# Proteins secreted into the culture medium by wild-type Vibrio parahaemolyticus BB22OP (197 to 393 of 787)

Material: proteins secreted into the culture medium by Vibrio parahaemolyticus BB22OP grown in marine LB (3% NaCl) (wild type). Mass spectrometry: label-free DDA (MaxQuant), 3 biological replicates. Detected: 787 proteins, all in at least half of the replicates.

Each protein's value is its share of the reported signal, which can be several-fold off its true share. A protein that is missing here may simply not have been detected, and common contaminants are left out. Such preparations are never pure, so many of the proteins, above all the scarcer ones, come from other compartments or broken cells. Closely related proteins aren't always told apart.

197. ppa (Inorganic pyrophosphatase) [Q87SW1]  0.037%
198. pal (Peptidoglycan-associated protein) [Q87QT8]  0.037%
199. msrB (Peptide methionine sulfoxide reductase MsrB) [Q87MS5]  0.037%
200. atpD (ATP synthase subunit beta) [Q87KA8]  0.036%
201. Q87KX6 (Alanine racemase)  0.036%
202. VPA1513 (ScrA (Aminotransferase)) [Q87G07]  0.036%
203. VP3054 (Thiol:disulfide interchange protein) [Q87KC3]  0.035%
204. pgi (Glucose-6-phosphate isomerase) [Q87L81]  0.035%
205. VPA1584 (UPF0319 protein VPA1584) [Q87FU4]  0.035%
206. serS (Serine--tRNA ligase) [Q87QP1]  0.035%
207. Q87IS1 (Phosphomannomutase)  0.035%
208. gi|505110269 (Phage tail assembly)  0.034%
209. Q87J64 (Six-hairpin glycosidase-like protein)  0.034%
210. lolA (Outer-membrane lipoprotein carrier protein) [Q87QP3]  0.034%
211. ileS (Isoleucine--tRNA ligase) [Q87S90]  0.034%
212. tkt1 (Transketolase 1) [Q87LK8]  0.034%
213. valS (Valine--tRNA ligase) [Q87LG6]  0.033%
214. rlpA (Endolytic peptidoglycan transglycosylase RlpA) [Q87RQ7]  0.033%
215. lysS (Lysine--tRNA ligase) [Q87SB1]  0.033%
216. VP1233 (Glutaredoxin 1) [Q87QB7]  0.033%
217. Q87RV5 (Aminoacyl-histidine dipeptidase (Peptidase D))  0.033%
218. VP1251 (Thioredoxin reductase) [Q87Q99]  0.033%
219. glpK (Glycerol kinase) [Q87M72]  0.033%
220. deoC (Deoxyribose-phosphate aldolase) [Q87M22]  0.032%
221. pepB (Peptidase B) [Q87S21]  0.032%
222. rplB (Large ribosomal subunit protein uL2) [Q87T10]  0.032%
223. VP0920 (DNA-binding protein HU-beta) [Q87R78]  0.032%
224. glmS (Glutamine--fructose-6-phosphate aminotransferase [isomerizing]) [Q87SR3]  0.032%
225. hutU (Urocanate hydratase) [Q87Q76]  0.032%
226. VPA0810 (Outer membrane protein beta-barrel domain-containing protein) [Q87HZ6]  0.032%
227. Q87FQ1 (Copper metallochaperone bacterial Cox17-like protein)  0.031%
228. VPA0860 (Long-chain fatty acid transport protein) [Q87HU6]  0.031%
229. deoB (Phosphopentomutase) [Q87M24]  0.031%
230. VP2194 (3-oxoacyl-[acyl-carrier-protein] synthase I) [Q87MN7]  0.03%
231. gi|505109053 (GDP-mannose 4,6-dehydratase)  0.03%
232. Q87KG6 (Gamma-glutamyltranspeptidase)  0.03%
233. gi|505109721 (hypothetical protein VPBB_1567)  0.03%
234. gi|505109046 (UDP-N-acetyl-D-mannosaminuronate dehydrogenase)  0.029%
235. VP2656 (Translation initiation inhibitor) [Q87LF6]  0.029%
236. rpsF (Small ribosomal subunit protein bS6) [Q87L72]  0.029%
237. VP1350 (Putative oxidoreductase) [Q87Q00]  0.029%
238. Q87KV2 (Fumarate hydratase class II)  0.029%
239. VP1873 (Fumarate hydratase class I) [Q87NJ5]  0.029%
240. VP0584 (Isocitrate lyase) [Q87S40]  0.027%
241. VP1602 (Putative NAD-glutamate dehydrogenase) [Q87PB5]  0.027%
242. Q87QB2 (Lipoprotein)  0.027%
243. VP0839 (Phosphoglucomutase) [Q87RF8]  0.027%
244. Q87JN3 (ABM domain-containing protein)  0.027%
245. VP0967 (Penicillin-binding protein activator LpoB) [Q87R31]  0.027%
246. Q87QZ6 (Peptidase M60 domain-containing protein)  0.026%
247. astD (N-succinylglutamate 5-semialdehyde dehydrogenase) [Q87L22]  0.026%
248. VP2860 (Superoxide dismutase) [Q87KW5]  0.026%
249. VP0795 (Phosphocarrier protein HPr) [Q87RJ9]  0.026%
250. ilvC (Ketol-acid reductoisomerase (NADP(+))) [Q87TN4]  0.026%
251. pepA (Probable cytosol aminopeptidase) [Q87LG8]  0.026%
252. dapA (4-hydroxy-tetrahydrodipicolinate synthase) [Q87MI2]  0.026%
253. grpE (Protein GrpE) [Q87RX5]  0.025%
254. Q87KF6 (Xaa-Pro aminopeptidase)  0.025%
255. frr (Ribosome-recycling factor) [Q8GRF5]  0.025%
256. VP2 (Chitinase) [Q87MB8]  0.025%
257. ackA2 (Acetate kinase 2) [Q87IJ5]  0.025%
258. gi|658986776 (DUF882 domain-containing protein)  0.024%
259. VP1149 (Peptidyl-prolyl cis-trans isomerase) [Q87QK0]  0.024%
260. VP0122 (BipA protein) [Q79YZ5]  0.024%
261. rplD (Large ribosomal subunit protein uL4) [Q87T12]  0.024%
262. leuS (Leucine--tRNA ligase) [Q87RQ0]  0.024%
263. VP0121 (Glutamine synthetase) [Q87TE8]  0.024%
264. ndk (Nucleoside diphosphate kinase) [Q87S20]  0.023%
265. csrA (Translational regulator CsrA) [Q87LR5]  0.023%
266. VPA1469 (Outer membrane lipoprotein) [Q87G48]  0.023%
267. nfuA (Fe/S biogenesis protein NfuA) [Q87TC4]  0.023%
268. flgJ (Peptidoglycan hydrolase FlgJ) [Q9X9J3]  0.023%
269. VP0070 (Oligopeptidase A) [Q87TJ9]  0.022%
270. gi|505126559 (Maltose operon periplasmic protein MalM)  0.022%
271. pheT (Phenylalanine--tRNA ligase beta subunit) [Q87Q59]  0.022%
272. rpsM (Small ribosomal subunit protein uS13) [Q87SZ2]  0.022%
273. VP1133 (DNA-binding protein) [Q87QL6]  0.022%
274. VP0556 (Putative sigma-54 modulation protein) [Q87S68]  0.022%
275. guaA (GMP synthase [glutamine-hydrolyzing]) [Q87S07]  0.022%
276. VPA1404 (Capsular polysaccharide synthesis enzyme CpsB) [Q87GB3]  0.021%
277. glyA1 (Serine hydroxymethyltransferase 1) [Q87RR2]  0.021%
278. nusA (Transcription termination/antitermination protein NusA) [Q87M01]  0.021%
279. Q87LU3 (Dihydrolipoamide acetyltransferase component of pyruvate dehydrogenase complex)  0.021%
280. VP2767 (Putative malate oxidoreductase) [Q87L48]  0.021%
281. Q87TK1 (Glutathione reductase)  0.021%
282. fur (Ferric uptake regulation protein) [O24755]  0.021%
283. greA (Transcription elongation factor GreA) [Q87LZ2]  0.021%
284. VP0598 (Iron-binding protein IscA) [Q87S26]  0.02%
285. rplF (Large ribosomal subunit protein uL6) [Q87SZ8]  0.02%
286. VP1165 (inorganic diphosphatase) [Q87QI4]  0.02%
287. crl (Sigma factor-binding protein Crl) [Q87RV1]  0.02%
288. Q87SY2 (2,3-cyclic-nucleotide 2-phosphodiesterase)  0.02%
289. ribB (3,4-dihydroxy-2-butanone 4-phosphate synthase) [Q87RU5]  0.02%
290. dksA (RNA polymerase-binding transcription factor DksA) [Q87LV8]  0.02%
291. deoD2 (Purine nucleoside phosphorylase DeoD-type 2) [Q87G42]  0.02%
292. Q87JK7 (Outer membrane protein beta-barrel domain-containing protein)  0.02%
293. Q87H43 (Methylmalonate-semialdehyde dehydrogenase)  0.02%
294. VP100 (Outer membrane protein OmpT) [Q87QZ0]  0.019%
295. VPA0328 (Putative translation elongation factor G) [Q87JC6]  0.019%
296. Q87HN0 (Uncharacterized protein)  0.019%
297. arcA (Arginine deiminase) [Q87LG0]  0.019%
298. VctP (Ferric vibriobactin enterobactin transport system substrate-binding protein VctP) [Q87IE9]  0.019%
299. gi|505109057 (Phosphomannomutase)  0.019%
300. Q87NG8 (Aspartate aminotransferase)  0.019%
301. Q87HM9 (Outer membrane protein beta-barrel domain-containing protein)  0.018%
302. efp (Elongation factor P) [Q87KX9]  0.018%
303. rplX (Large ribosomal subunit protein uL24) [Q87T02]  0.018%
304. Q87PB3 (Membrane alanine aminopeptidase N)  0.018%
305. VP0780 (Flagellar basal body protein) [Q79YY7]  0.018%
306. asnS (Asparagine--tRNA ligase) [Q87NH5]  0.018%
307. VP1083 (Putative ATP-dependent DNA helicase) [Q87QR6]  0.018%
308. acpP (Acyl carrier protein) [P0A2W2]  0.018%
309. gi|505108942 (hypothetical protein VPBB_0048)  0.018%
310. gmhA (Phosphoheptose isomerase) [Q87MG7]  0.017%
311. VP1708 (6-phosphogluconate dehydrogenase, decarboxylating) [Q87P10]  0.017%
312. glyA2 (Serine hydroxymethyltransferase 2) [Q87I03]  0.017%
313. tolB (Tol-Pal system protein TolB) [Q87QT9]  0.017%
314. VP2793 (Cyclic AMP receptor protein) [Q9ALY5]  0.017%
315. VP1655 (Immunogenic protein) [Q87P63]  0.017%
316. gi|505125911 (Outer membrane protein N non-specific porin)  0.017%
317. VP0835 (Flavodoxin) [Q87RG2]  0.017%
318. rpsJ (Small ribosomal subunit protein uS10) [P66346]  0.017%
319. Q87FN1 (Uncharacterized protein)  0.016%
320. Q87H81 (Ribose ABC transport system periplasmic ribose-binding protein RbsB)  0.016%
321. Q87HN2 (Molybdenum ABC transporter periplasmic molybdenum-binding protein ModA)  0.016%
322. Q87QM1 (Adenylosuccinate lyase)  0.016%
323. Q87JR0 (TRAP transporter solute receptor TAXI family precursor)  0.016%
324. VP2055 (Malonyl CoA-acyl carrier protein transacylase) [Q87N21]  0.016%
325. map (Methionine aminopeptidase) [Q87MD7]  0.015%
326. VP2479 (Peptide ABC transporter, periplasmic peptide-binding protein) [Q87LX9]  0.015%
327. VPA0942 (Metal-dependent hydrolase) [Q87HM1]  0.015%
328. VP0794 (Phosphoenolpyruvate-protein phosphotransferase) [Q87RK0]  0.015%
329. VP0104 (Delta-aminolevulinic acid dehydratase) [Q87TG5]  0.015%
330. VP2661 (Phospholipid-binding protein MlaC) [Q87LF1]  0.015%
331. VP0775 (Flagellar basal body rod protein FlgB) [Q79YZ1]  0.015%
332. VP2121 (Aldehyde-alcohol dehydrogenase) [Q87MW0]  0.015%
333. gi|505110264 (putative terminase, endonuclease subunit)  0.015%
334. Q87JY6 (putative peptidase)  0.015%
335. Q87H92 (Alkaline phosphatase)  0.015%
336. ribH (6,7-dimethyl-8-ribityllumazine synthase) [Q87RU4]  0.014%
337. ackA1 (Acetate kinase 1) [Q87MZ4]  0.014%
338. argG (Argininosuccinate synthase) [P59605]  0.014%
339. deoA (Thymidine phosphorylase) [Q87M23]  0.014%
340. rpsP (Small ribosomal subunit protein bS16) [Q87LS8]  0.014%
341. VPA0466 (Universal stress protein) [Q87IZ0]  0.014%
342. tdh (L-threonine 3-dehydrogenase) [P59410]  0.014%
343. Q87RR6 (Trehalose-6-phosphate hydrolase)  0.014%
344. accA (Acetyl-coenzyme A carboxylase carboxyl transferase subunit alpha) [Q87MF3]  0.014%
345. VP2628 (Membrane-bound lytic murein transglycosylase C) [Q87LI4]  0.014%
346. rplN (Large ribosomal subunit protein uL14) [Q87T03]  0.014%
347. VPA0885 (DamX-related protein) [Q87HS1]  0.014%
348. glnS (Glutamine--tRNA ligase) [Q87RG4]  0.014%
349. Q87NX4 (Thermostable carboxypeptidase 1)  0.014%
350. VPA1725 (1-pyrroline-5-carboxylate dehydrogenase) [Q87FF4]  0.014%
351. VPA1042 (Lipoprotein) [Q87HC3]  0.014%
352. VP0356 (Pyruvate kinase) [Q87SR6]  0.014%
353. VP0636 (Putative outer membrane protein A) [Q87RY8]  0.013%
354. rpsS (Small ribosomal subunit protein uS19) [Q87T09]  0.013%
355. VP0950 (Lipoprotein-related protein) [Q87R48]  0.013%
356. argS (Arginine--tRNA ligase) [Q87RD6]  0.013%
357. glgC1 (Glucose-1-phosphate adenylyltransferase 1) [Q87QX6]  0.013%
358. Q87L21 (Arginine N-succinyltransferase)  0.013%
359. Q87SH7 (21 kDa hemolysin precursor)  0.013%
360. clpP (ATP-dependent Clp protease proteolytic subunit) [Q87R80]  0.013%
361. fabA (3-hydroxydecanoyl-[acyl-carrier-protein] dehydratase) [Q87PC5]  0.013%
362. Q87RP9 (Alpha helical protein)  0.013%
363. surA (Chaperone SurA) [Q87ST4]  0.013%
364. Q87IY8 (Prolyl endopeptidase)  0.013%
365. VP2083 (Phosphate acetyltransferase) [Q87MZ3]  0.012%
366. gltX (Glutamate--tRNA ligase) [Q87RL6]  0.012%
367. cysS (Cysteine--tRNA ligase) [Q87QJ9]  0.012%
368. VP2778 (Peptidyl-prolyl cis-trans isomerase) [Q87L38]  0.012%
369. Q87Q97 (Cysteine desulfurase)  0.012%
370. rplP (Large ribosomal subunit protein uL16) [Q87T06]  0.012%
371. Q87GL7 (Glutathione S-transferase)  0.012%
372. Q87MF6 (Nitrogen regulatory protein P-II)  0.012%
373. VP0781 (Flagellar basal-body rod protein FlgG) [Q79YY6]  0.012%
374. gi|505110253 (ATP-dependent 26S proteasome regulatory subunit)  0.012%
375. gi|646585446 (hypothetical protein)  0.012%
376. VPA0861 (Peptidase M48 domain-containing protein) [Q87HU5]  0.012%
377. rplE (Large ribosomal subunit protein uL5) [Q87T01]  0.012%
378. VPA1726 (Bifunctional protein PutA) [Q87FF3]  0.012%
379. VPA1230 (Glyceraldehyde-3-phosphate dehydrogenase) [Q87GT5]  0.012%
380. lptD (LPS-assembly protein LptD) [Q87ST3]  0.012%
381. gyrA (DNA gyrase subunit A) [Q87ND6]  0.012%
382. rpoS (RNA polymerase sigma factor RpoS) [Q87LQ8]  0.012%
383. rplC (Large ribosomal subunit protein uL3) [Q87T13]  0.012%
384. gi|505110230 (MSHA pilin protein MshA)  0.012%
385. VPA1034 (Cytoplasmic protein) [Q87HD1]  0.012%
386. VP2711 (UTP--glucose-1-phosphate uridylyltransferase) [Q87LA1]  0.011%
387. recA (Protein RecA) [Q87LR1]  0.011%
388. purD (Phosphoribosylamine--glycine ligase) [Q87KS8]  0.011%
389. gi|505110225 (MSHA biogenesis protein MshQ)  0.011%
390. VP2369 (Membrane-bound lytic murein transglycosylase A) [Q87M89]  0.011%
391. hisI (Histidine biosynthesis bifunctional protein HisIE) [Q87QK5]  0.011%
392. ssb (Single-stranded DNA-binding protein) [Q87LA3]  0.011%
393. VPA0829 (Iron-containing alcohol dehydrogenase) [Q87HX7]  0.011%